== Proteins in extracellular vesicles captured by anion-exchange beads from ascites of mice with ID8 ovarian tumours [1-214 of 1712] ==

Mouse ID8 Trp53-/- ovarian cancer cells carrying a control shGFP construct were injected into the peritoneal cavity, where they form tumours and ascites fluid. Extracellular vesicles were captured from 100 µl of cleared ascites with strong anion-exchange magnetic beads (Mag-Net), which bind negatively charged vesicle membranes, then lysed on the beads and analysed by data-independent acquisition proteomics.

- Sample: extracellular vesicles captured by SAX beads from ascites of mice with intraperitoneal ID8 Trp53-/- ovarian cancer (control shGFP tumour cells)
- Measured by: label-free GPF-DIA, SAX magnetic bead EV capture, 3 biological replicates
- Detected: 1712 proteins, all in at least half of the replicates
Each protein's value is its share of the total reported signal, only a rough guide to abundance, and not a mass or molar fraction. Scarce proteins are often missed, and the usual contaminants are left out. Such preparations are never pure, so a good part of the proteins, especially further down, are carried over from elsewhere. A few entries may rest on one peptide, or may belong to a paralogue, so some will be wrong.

Itih2 (Inter-alpha-trypsin inhibitor heavy chain H2): 9.4%, known location: secreted; Vtn (Vitronectin): 6.4%, known location: secreted and extracellular space; Itih3 (Inter-alpha-trypsin inhibitor heavy chain H3): 5.7%, known location: secreted; Itih1 (Inter-alpha-trypsin inhibitor heavy chain H1): 4.8%, known location: secreted; Cfd (Complement factor D): 4.5%, known location: secreted; F2 (Prothrombin): 4.3%; Igkc (Immunoglobulin kappa constant): 3.9%; P01878 (Ig alpha chain C region): 3.1%; Clu (Clusterin): 3%, known location: secreted and nucleus; Lum (Lumican): 2.2%, known location: secreted and extracellular space; Jchain (Immunoglobulin J chain): 1.8%, known location: secreted; P01654 (Ig kappa chain V-III region PC 2880/PC 1229): 1.7%; P01638 (Ig kappa chain V-V region L6): 1.4%; P03977 (Ig kappa chain V-III region 50S10.1): 1.3%; Apoa1 (Apolipoprotein A-I): 1.3%, known location: secreted; Hspg2 (Basement membrane-specific heparan sulfate proteoglycan core protein): 1.3%, known location: secreted and extracellular space; Fn1 (Fibronectin): 1.2%, known location: secreted and extracellular space.
C4b (Complement C4-B): 1%, known location: secreted and cell surface; P06330 (Ig heavy chain V region AC38 205.12): 0.95%; Serpinc1 (Antithrombin-III): 0.94%, known location: secreted and extracellular space; P01660 (Ig kappa chain V-III region PC 3741/TEPC 111): 0.86%; Fgb (Fibrinogen beta chain): 0.73%, known location: secreted; Serpina1d (Alpha-1-antitrypsin 1-4): 0.68%, known location: secreted; Gp1ba (Platelet glycoprotein Ib alpha chain): 0.61%, known location: membrane; F10 (Coagulation factor X): 0.59%, known location: secreted; Ighm (Immunoglobulin heavy constant mu): 0.58%, known location: secreted and cell membrane; Fbln2 (Fibulin-2): 0.57%, known location: secreted and extracellular space; Sparcl1 (SPARC-like protein 1): 0.57%, known location: secreted and extracellular space; Proz (Vitamin K-dependent protein Z): 0.53%, known location: secreted; Hsp90ab1 (Heat shock protein HSP 90-beta): 0.53%, known location: cytoplasm and melanosome; Alb (Albumin): 0.48%, known location: secreted; Serpina1c (Alpha-1-antitrypsin 1-3): 0.47%, known location: secreted; Kng1 (Kininogen-1): 0.47%, known location: secreted and extracellular space; P01723 (Ig lambda-1 chain V region): 0.47%.
Thbs4 (Thrombospondin-4): 0.47%, known location: endoplasmic reticulum and sarcoplasmic reticulum; Fga (Fibrinogen alpha chain): 0.45%, known location: secreted; P01649 (Ig kappa chain V-V regions): 0.44%; Serpina3n (Serine protease inhibitor A3N): 0.43%, known location: secreted; Igkv6-17 (Immunoglobulin kappa chain variable 6-17): 0.43%; Serpina10 (Protein Z-dependent protease inhibitor): 0.38%, known location: secreted; Adipoq (Adiponectin): 0.36%, known location: secreted; Pzp (Pregnancy zone protein): 0.35%, known location: secreted; Igkv12-41 (Immunoglobulin kappa chain variable 12-41): 0.35%; Apoe (Apolipoprotein E): 0.34%, known location: secreted and extracellular space; Pltp (Phospholipid transfer protein): 0.34%, known location: secreted and nucleus; Ighg1 (Ig gamma-1 chain C region secreted form): 0.32%, known location: secreted; Fgg (Fibrinogen gamma chain): 0.32%, known location: secreted; Ighv1-62-3/Ighv1-72 (Ig heavy chain V region 1-62-3): 0.31%; P01680 (Ig kappa chain V-IV region S107B): 0.3%; Tuba4a (Tubulin alpha-4A chain): 0.27%, known location: cytoplasm and cytoskeleton; Olfml2b (Olfactomedin-like protein 2B): 0.27%, known location: secreted.
Hrg (Histidine-rich glycoprotein): 0.27%, known location: secreted; Ambp (Protein AMBP): 0.27%, known location: secreted and endoplasmic reticulum; Mug1 (Murinoglobulin-1): 0.27%, known location: secreted; C3 (Complement C3): 0.26%, known location: secreted and cell surface; Hbb-b1 (Hemoglobin subunit beta-1): 0.25%; Spp1 (Osteopontin): 0.25%, known location: secreted; P01741 (Ig heavy chain V region): 0.24%; P01674 (Ig kappa chain V-III region PC 2154): 0.22%; Igfals (Insulin-like growth factor-binding protein complex acid labile subunit): 0.22%, known location: secreted and extracellular space; F5 (Coagulation factor V): 0.22%, known location: secreted; Aebp1 (Adipocyte enhancer-binding protein 1): 0.21%, known location: secreted and cytoplasm; Tubb5 (Tubulin beta-5 chain): 0.21%, known location: cytoplasm and cytoskeleton; Eef1a1 (Elongation factor 1-alpha 1): 0.2%, known location: cytoplasm and nucleus; Proc (Vitamin K-dependent protein C): 0.2%, known location: secreted and Golgi; Serpina3m (Serine protease inhibitor A3M): 0.2%, known location: secreted; Psmb6 (Proteasome subunit beta type-6): 0.19%, known location: cytoplasm and nucleus; P01636 (Ig kappa chain V-V region MOPC 149): 0.19%.
Hsp90aa1 (Heat shock protein HSP 90-alpha): 0.18%, known location: nucleus and cytoplasm; P01671 (Ig kappa chain V-III region PC 7175): 0.18%; Clec11a (C-type lectin domain family 11 member A): 0.18%, known location: cytoplasm and secreted; Serpina1b (Alpha-1-antitrypsin 1-2): 0.17%, known location: secreted; Ecm1 (Extracellular matrix protein 1): 0.17%, known location: secreted and extracellular space; Serping1 (Plasma protease C1 inhibitor): 0.17%, known location: secreted; Itih4 (Inter alpha-trypsin inhibitor, heavy chain 4): 0.17%, known location: secreted; Habp2 (Factor VII-activating protease): 0.17%, known location: secreted; Hp (Haptoglobin): 0.16%, known location: secreted; Tuba1a (Tubulin alpha-1A chain): 0.16%, known location: cytoplasm and cytoskeleton; Sfn (14-3-3 protein sigma): 0.15%, known location: cytoplasm and nucleus; Actb/Actg1 (Actin, cytoplasmic 1): 0.15%, known location: cytoplasm and cytoskeleton; Prg4 (Proteoglycan 4): 0.15%, known location: secreted; Serpind1 (Heparin cofactor 2): 0.15%; Pon1 (Serum paraoxonase/arylesterase 1): 0.14%, known location: secreted and extracellular space; Cd93 (Complement component C1q receptor): 0.14%, known location: cell membrane; Ywhae (14-3-3 protein epsilon): 0.14%, known location: nucleus and cytoplasm.
Calr (Calreticulin): 0.14%, known location: endoplasmic reticulum and cytoplasm; Col15a1 (Collagen alpha-1(XV) chain): 0.13%, known location: secreted and extracellular space; Psma6 (Proteasome subunit alpha type-6): 0.13%, known location: cytoplasm and nucleus; Psap (Prosaposin): 0.13%, known location: secreted and lysosome; Mnat1 (CDK-activating kinase assembly factor MAT1): 0.13%, known location: nucleus; P01843 (Ig lambda-1 chain C region): 0.13%; Serpina3k (Serine protease inhibitor A3K): 0.13%, known location: secreted; Hmga1 (High mobility group protein HMG-I/HMG-Y): 0.13%, known location: nucleus and chromosome; P18526 (Ig heavy chain V region 345): 0.13%; Hsp90b1 (Endoplasmin): 0.13%, known location: endoplasmic reticulum and sarcoplasmic reticulum lumen; Gpc1 (Glypican-1): 0.12%, known location: cell membrane and endosome; QNG1 (Queuosine 5'-phosphate N-glycosylase/hydrolase): 0.12%; P04940 (Ig kappa chain V-VI region NQ2-17.4.1): 0.12%; P01631 (Ig kappa chain V-II region 26-10): 0.12%; Nid1 (Nidogen-1): 0.12%, known location: secreted and extracellular space; Igkv9-120 (Immunoglobulin kappa chain variable 9-120): 0.12%; Serpinf2 (Alpha-2-antiplasmin): 0.12%, known location: secreted.
Serpina1e (Alpha-1-antitrypsin 1-5): 0.12%, known location: secreted; P01644 (Ig kappa chain V-V region HP R16.7): 0.11%; Psma2 (Proteasome subunit alpha type-2): 0.11%, known location: cytoplasm and nucleus; Psma7 (Proteasome subunit alpha type-7): 0.11%, known location: cytoplasm and nucleus; Masp1 (Mannan-binding lectin serine protease 1): 0.1%, known location: secreted; Psmb4 (Proteasome subunit beta type-4): 0.1%, known location: cytoplasm and nucleus; Psma1 (Proteasome subunit alpha type-1): 0.1%, known location: cytoplasm and nucleus; Pros1 (Vitamin K-dependent protein S): 0.1%, known location: secreted; Hba (Hemoglobin subunit alpha): 0.097%; P04945 (Ig kappa chain V-VI region NQ2-6.1): 0.096%; Vcp (Transitional endoplasmic reticulum ATPase): 0.096%, known location: cytoplasm and cytosol; Ces1c (Carboxylesterase 1C): 0.095%, known location: endoplasmic reticulum; Ltbp4 (Latent-transforming growth factor beta-binding protein 4): 0.093%, known location: secreted and extracellular space; Plg (Plasminogen): 0.093%, known location: secreted; Chga (Chromogranin-A): 0.092%, known location: cytoplasmic vesicle and secretory vesicle; Psma4 (Proteasome subunit alpha type-4): 0.091%, known location: cytoplasm and nucleus; Cspg4 (Chondroitin sulfate proteoglycan 4): 0.089%, known location: cell membrane and apical cell membrane.
Psmb10 (Proteasome subunit beta type-10): 0.087%, known location: cytoplasm and nucleus; Psma3 (Proteasome subunit alpha type-3): 0.085%, known location: cytoplasm and nucleus; Ywhag (14-3-3 protein gamma): 0.083%, known location: cytoplasm and cytosol; Ncam1 (Neural cell adhesion molecule 1): 0.083%, known location: cell membrane; Pkm (Pyruvate kinase PKM): 0.083%, known location: cytoplasm and nucleus; Pi16 (Peptidase inhibitor 16): 0.082%, known location: secreted; Col12a1 (Collagen alpha-1(XII) chain): 0.082%, known location: secreted and extracellular space; Ptx3 (Pentraxin-related protein PTX3): 0.08%, known location: secreted; Psmb7 (Proteasome subunit beta type-7): 0.078%, known location: cytoplasm and nucleus; Cpn2 (Carboxypeptidase N subunit 2): 0.078%, known location: secreted; F9 (Coagulation factor IX): 0.078%, known location: secreted; Emilin2 (EMILIN-2): 0.076%, known location: secreted and extracellular space; C1s1 (Complement C1s-1 subcomponent): 0.076%, known location: secreted and cell surface; Cd248 (Endosialin): 0.076%, known location: membrane; Rap1b (Ras-related protein Rap-1b): 0.075%, known location: cell membrane and cytoplasm; Glycam1 (Glycosylation-dependent cell adhesion molecule 1): 0.072%, known location: cell membrane; Ywhaz (14-3-3 protein zeta/delta): 0.072%, known location: cytoplasm and melanosome.
Spp2 (Secreted phosphoprotein 24): 0.072%, known location: secreted; Ighv1-84 (Immunoglobulin heavy variable 1-84): 0.072%; Hspa8 (Heat shock cognate 71 kDa protein): 0.071%, known location: cytoplasm and melanosome; F13a1 (Coagulation factor XIII A chain): 0.071%, known location: cytoplasm and secreted; H3c1/H3c2 (Histone H3.1): 0.069%, known location: nucleus and chromosome; Tnc (Tenascin): 0.068%, known location: secreted and extracellular space; Ncl (Nucleolin): 0.067%, known location: nucleus and nucleolus; Tf (Serotransferrin): 0.067%, known location: secreted; Ahsg (Alpha-2-HS-glycoprotein): 0.067%, known location: secreted; P84750 (Ig kappa chain V region Mem5): 0.067%, known location: secreted; Gapdh (Glyceraldehyde-3-phosphate dehydrogenase): 0.066%, known location: cytoplasm and cytosol; Ttr (Transthyretin): 0.063%, known location: secreted; Qsox1 (Sulfhydryl oxidase 1): 0.061%, known location: Golgi and secreted; Thbs1 (Thrombospondin-1): 0.06%, known location: secreted and cell surface; Svep1 (Sushi, von Willebrand factor type A, EGF and pentraxin domain-containing protein 1): 0.06%, known location: secreted and nucleus; Dcn (Decorin): 0.06%, known location: secreted and extracellular space; Psmb8 (Proteasome subunit beta type-8): 0.059%, known location: cytoplasm and nucleus.
Gpld1 (Phosphatidylinositol-glycan-specific phospholipase D): 0.058%, known location: secreted; Eef1g (Elongation factor 1-gamma): 0.058%; H2-Q10 (H-2 class I histocompatibility antigen, Q10 alpha chain): 0.057%, known location: membrane; Ighg2b (Immunoglobulin heavy constant gamma 2B): 0.057%, known location: cell membrane and secreted; Gas6 (Growth arrest-specific protein 6): 0.057%, known location: secreted; Serpina3c (Serine protease inhibitor A3C): 0.056%, known location: secreted; Ltbp1 (Latent-transforming growth factor beta-binding protein 1): 0.056%, known location: secreted and extracellular space; Ubb/Ubc/Rps27a/… (Polyubiquitin-B): 0.056%, known location: cytoplasm and nucleus; P01864 (Ig gamma-2A chain C region secreted form): 0.054%, known location: secreted; Anp32b (Acidic leucine-rich nuclear phosphoprotein 32 family member B): 0.053%, known location: nucleus; Lyve1 (Lymphatic vessel endothelial hyaluronic acid receptor 1): 0.053%, known location: membrane; Golm1 (Golgi membrane protein 1): 0.052%, known location: Golgi; Lcat (Phosphatidylcholine-sterol acyltransferase): 0.052%, known location: secreted; Tubb2a (Tubulin beta-2A chain): 0.051%, known location: cytoplasm and cytoskeleton; Slc4a1 (Band 3 anion transport protein): 0.051%, known location: cell membrane and basolateral cell membrane; Cp (Ceruloplasmin): 0.05%, known location: secreted; Psmb9 (Proteasome subunit beta type-9): 0.05%, known location: cytoplasm and nucleus.
Hspa5 (Endoplasmic reticulum chaperone BiP): 0.049%, known location: endoplasmic reticulum and melanosome; Ptms (Parathymosin): 0.048%; Gpc4 (Glypican-4): 0.048%, known location: cell membrane and secreted; Psmb1 (Proteasome subunit beta type-1): 0.046%, known location: cytoplasm and nucleus; Cd44 (CD44 antigen): 0.044%, known location: cell membrane and cell projection; Lamc1 (Laminin subunit gamma-1): 0.044%, known location: secreted and extracellular space; Cpb2 (Carboxypeptidase B2): 0.044%, known location: secreted; Aqr (RNA helicase aquarius): 0.043%, detected in 2 of 3, known location: nucleus and nucleoplasm; Apeh (Acylamino-acid-releasing enzyme): 0.043%, known location: cytoplasm; Lrrn4 (Leucine-rich repeat neuronal protein 4): 0.043%, known location: membrane; Arid1a (AT-rich interactive domain-containing protein 1A): 0.042%, known location: nucleus; Cd74 (H-2 class II histocompatibility antigen gamma chain): 0.042%, known location: late endosome and lysosome; Tgfbi (Transforming growth factor-beta-induced protein ig-h3): 0.042%, known location: secreted and extracellular space; Olfml3 (Olfactomedin-like protein 3): 0.041%, known location: secreted; C4bpa (C4b-binding protein): 0.041%, known location: secreted; Htra1 (Serine protease HTRA1): 0.041%, known location: cell membrane and secreted; Cd5l (CD5 antigen-like): 0.04%, known location: secreted and cytoplasm.
Nid2 (Nidogen-2): 0.04%, known location: secreted and extracellular space; Prdx4 (Peroxiredoxin-4): 0.04%, known location: cytoplasm and endoplasmic reticulum; Col5a1 (Collagen alpha-1(V) chain): 0.038%, known location: secreted and extracellular space; Ganab (Neutral alpha-glucosidase AB): 0.037%, known location: endoplasmic reticulum and Golgi; Apoa4 (Apolipoprotein A-IV): 0.037%, known location: secreted; Psmb5 (Proteasome subunit beta type-5): 0.037%, known location: cytoplasm and nucleus; Eef1d (Elongation factor 1-delta): 0.036%, known location: nucleus; Igkv5-48 (Immunoglobulin kappa variable 5-48): 0.036%; Psma5 (Proteasome subunit alpha type-5): 0.036%, known location: cytoplasm and nucleus; Anp32a (Acidic leucine-rich nuclear phosphoprotein 32 family member A): 0.036%, known location: nucleus and cytoplasm; Col4a2 (Collagen alpha-2(IV) chain): 0.036%, known location: secreted and extracellular space; Vim (Vimentin): 0.035%, known location: cytoplasm and cytoskeleton; Ran (GTP-binding nuclear protein Ran): 0.035%, known location: nucleus and cytoplasm; Tgm2 (Protein-glutamine gamma-glutamyltransferase 2): 0.034%, known location: cytoplasm and cytosol; Vcan (Versican core protein): 0.034%, known location: secreted and extracellular space; P4hb (Protein disulfide-isomerase): 0.033%, known location: endoplasmic reticulum and melanosome; Serpina3f (Serine protease inhibitor A3F): 0.033%.
S100a6 (Protein S100-A6): 0.033%, known location: nucleus and cytoplasm; C1qtnf1 (Complement C1q tumor necrosis factor-related protein 1): 0.032%, known location: secreted; Cfh (Complement factor H): 0.032%, known location: secreted; Myh9 (Myosin-9): 0.032%, known location: cytoplasm and cytoskeleton; Hnrnpu (Heterogeneous nuclear ribonucleoprotein U): 0.032%, known location: nucleus and chromosome; Hpx (Hemopexin): 0.032%, known location: secreted; Col18a1 (Collagen alpha-1(XVIII) chain): 0.032%, known location: secreted and extracellular space; Lpl (Lipoprotein lipase): 0.031%, known location: cell membrane and secreted; H2-D1 (H-2 class I histocompatibility antigen, D-K alpha chain): 0.031%, known location: membrane; Iglc2 (Ig lambda-2 chain C region): 0.031%.

The most intense proteins are plasma-derived: inter-alpha-trypsin inhibitor heavy chains, vitronectin, prothrombin, complement factors, fibrinogen and immunoglobulins. Anion-exchange capture co-isolates such acidic soluble and corona proteins with vesicles, so this is an EV-enriched fraction rather than pure vesicles. Platelet glycoprotein Ib alpha and fibrinogen point to some platelet and blood input into the ascites.